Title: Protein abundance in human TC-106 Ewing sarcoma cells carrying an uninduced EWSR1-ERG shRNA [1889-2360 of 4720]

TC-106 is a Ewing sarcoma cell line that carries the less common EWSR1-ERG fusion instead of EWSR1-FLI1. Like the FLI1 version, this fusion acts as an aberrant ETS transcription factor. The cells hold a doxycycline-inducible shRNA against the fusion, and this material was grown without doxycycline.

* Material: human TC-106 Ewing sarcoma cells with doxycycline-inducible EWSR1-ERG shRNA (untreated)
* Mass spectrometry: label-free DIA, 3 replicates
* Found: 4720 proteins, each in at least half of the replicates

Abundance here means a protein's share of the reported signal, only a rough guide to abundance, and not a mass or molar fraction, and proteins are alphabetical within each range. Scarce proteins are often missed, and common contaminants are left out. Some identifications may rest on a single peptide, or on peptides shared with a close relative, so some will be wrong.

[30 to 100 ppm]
* AAK1
* AASDHPPT
* ABHD6
* ACAA1
* ACBD3
* ACTR10
* ADAM15
* ADD1
* ADD3
* ADK
* ADO
* AFAP1
* AFG3L2
* AGK
* AHNAK2
* AK1
* AK6
* AKAP1
* AKAP8
* AKAP8L
* ANK2
* ANXA7
* AP1M1
* AP2M1
* AP3M1
* APC
* APP
* ARFGAP1
* ARHGAP35
* ARHGEF6
* ARID2
* ARL1
* ARL2
* ARL6IP4
* ARMT1
* ARPC1B
* ARPC5L
* ARRB1
* ARSB
* ATG9A
* ATP13A1
* ATP2A3
* ATP5F1D
* ATP5ME
* ATP6V0D1
* ATP6V1G1
* ATXN2
* B2M
* BAG2
* BANF1
* BCAT2
* BPNT2
* BPTF
* BTAF1
* C11orf98
* CAB39
* CACNA2D1
* CARHSP1
* CARM1
* CASP3
* CAST
* CCDC86
* CD248
* CDC40
* CDK4
* CDK9
* CENPF
* CEP250
* CFL2
* CFLAR
* CHAF1A
* CHCHD1
* CHCHD3
* CHPF
* CISD2
* CKAP2
* CLASP1
* CLUH
* CNIH4
* COASY
* COL6A3
* COPS6
* COX5A
* COX7A2
* CRK
* CRNKL1
* CROCC
* CRTAP
* CRYBG3
* CSTF2
* CTBP1
* CTNNB1
* CTPS2
* CTR9
* CUL1
* CUL2
* CUL4B
* CWF19L1
* CYB5A
* DCAF7
* DCXR
* DDX50
* DDX52
* DDX56
* DERA
* DERPC
* DFFA
* DHX34
* DHX38
* DIABLO
* DIDO1
* DIMT1
* DIS3L2
* DLC1
* DLGAP5
* DNAH5
* DNAJA3
* DNAJC10
* DNAJC13
* DNAJC9
* DPM1
* DUS3L
* DYNC1LI2
* EARS2
* EDC3
* EIF2AK2
* EIF2B4
* EMC3
* EMG1
* EPS15L1
* ERGIC1
* ERGIC3
* ERLIN1
* ESCO1
* EXOC6B
* F13A1
* FAF1
* FAM171A2
* FAM98A
* FBN1
* FDXR
* FHOD1
* FKBP1A
* FOCAD
* FRG1
* GALM
* GBP2
* GDPD5
* GFUS
* GGCX
* GGH
* GLUD1
* GMPPB
* GMPR2
* GNB2
* GNG5
* GNL3L
* GNS
* GPATCH8
* GRHPR
* GRPEL1
* GSTM3
* GSTT1
* GTF2B
* GTF2F2
* GTF3C1
* H1-4
* H2AC21
* HARS2
* HBS1L
* HDHD5
* HEBP1
* HERC4
* HEXA
* HEXB
* HEXIM1
* HIBCH
* HKDC1
* HNRNPLL
* HOOK3
* HSDL2
* HSPA14
* ICAM1
* IFITM3
* IFT25
* IGSF8
* IK
* INTS1
* INTS2
* IPO11
* IQGAP2
* ISOC2
* IST1
* ITGB2
* IVD
* KDM3B
* KIF22
* KLHL7
* KRR1
* KRT18
* KRT8
* L1RE1
* LAMP1
* LAMP2
* LAMTOR1
* LAS1L
* LGALS3
* LGALS3BP
* LIMA1
* LIN7C
* LNPK
* LPCAT1
* LRP1
* LRRC40
* LRRC41
* LRRK2
* LSM12
* LSM14A
* LSM14B
* LSS
* LUM
* LYAR
* MACROH2A2
* MAP4K4
* MAPK3
* MED23
* MEMO1
* MGST3
* MIA3
* MOB4
* MORF4L1
* MPHOSPH10
* MPI
* MRPL1
* MRPL10
* MRPL13
* MRPL15
* MRPL17
* MRPL2
* MRPL23
* MRPL24
* MRPL3
* MRPL38
* MRPL39
* MRPL4
* MRPL44
* MRPL45
* MRPL46
* MRPL49
* MRPS2
* MRPS22
* MRPS27
* MRPS9
* MTA1
* MTMR6
* MTPAP
* MTPN
* MTR
* MTX1
* MYDGF
* MYH11
* MYLK
* NAA10
* NAA25
* NADK2
* NCAM1
* NCDN
* NCOA5
* NDRG3
* NDUFA13
* NDUFA8
* NDUFB5
* NDUFS7
* NDUFS8
* NDUFV2
* NEK9
* NGFR
* NHERF1
* NHLRC2
* NIF3L1
* NIP7
* NIPSNAP1
* NIPSNAP2
* NOC4L
* NOP53
* NPM3
* NT5C2
* NUCB1
* NUCKS1
* NUP35
* NUP37
* NUP54
* NUP85
* NUP88
* OGFR
* ORC3
* OSBP2
* OSBPL8
* OXR1
* PADI2
* PALB2
* PAPOLA
* PARN
* PBDC1
* PCID2
* PCNP
* PDE12
* PEF1
* PELP1
* PFDN2
* PFDN5
* PHKA2
* PIK3CB
* PIN4
* PIP4K2C
* PIWIL1
* PLA2G4A
* PLCG2
* PLEKHO2
* POFUT1
* POLD2
* POLR1B
* POLR1C
* POLR2C
* POLR2E
* POLR2H
* POLR3C
* PPFIA3
* PPFIBP1
* PPP1R10
* PPP1R8
* PPP2CA
* PPP3CA
* PPP6C
* PRCP
* PRIM2
* PRPF3
* PRPS2
* PRPSAP1
* PSAP
* PSMD5
* PTBP2
* PTK2B
* PTTG1IP
* PUS1
* PYCR1
* QRICH1
* QTRT2
* RAB11A
* RAB13
* RAB1B
* RAB3GAP1
* RAB6A
* RAP1GAP
* RASGRP4
* RBBP5
* RBM10
* RBM12B
* RBM17
* RBM27
* RBMX
* RCN1
* REEP5
* RELA
* RHOB
* RHOT2
* RIC1
* RMDN1
* RNASEH2A
* RNASEH2B
* RNF114
* RNF20
* RPL26
* RPP30
* RPRD1B
* RPS26
* RPS27A
* RPTOR
* RRP36
* RTF2
* RTN1
* SBDS
* SCAF4
* SCYL1
* SEC23B
* SEC24A
* SERPINA5
* SIGMAR1
* SIPA1
* SLC25A13
* SLC25A24
* SLC38A2
* SLFN5
* SNRPF
* SNX3
* SNX6
* SOD1
* SORL1
* SPCS1
* SPEN
* SPTBN5
* SRP9
* SRSF10
* SRSF4
* STAG2
* STAM
* STK3
* STRIP1
* STUB1
* STXBP1
* SUFU
* SUGP2
* SWAP70
* SYTL1
* TAF15
* TANC1
* TATDN1
* TBC1D9B
* TBCC
* TBL1XR1
* TBL2
* TENT4B
* TFAM
* TGFBR1
* THBS1
* TIAL1
* TIMELESS
* TKFC
* TMA16
* TMEM109
* TMEM205
* TMEM43
* TMEM63A
* TMEM97
* TNPO2
* TOMM34
* TOR1AIP1
* TRAPPC9
* TRIP11
* TRIP6
* TRMT1
* TTC1
* TUBB4A
* UBA3
* UBA6
* UBE2S
* UBR5
* UFC1
* UQCRFS1
* USP36
* USP9X
* UTP14A
* UTP15
* UTP18
* UTP3
* VAV1
* VMP1
* VPS36
* WDR18
* WDR33
* WDR45
* WDR48
* WDR5
* WHRN
* XAB2
* YES1
* YKT6
* YLPM1
* YTHDF2
* YTHDF3
* ZC3H11A
* ZC3H14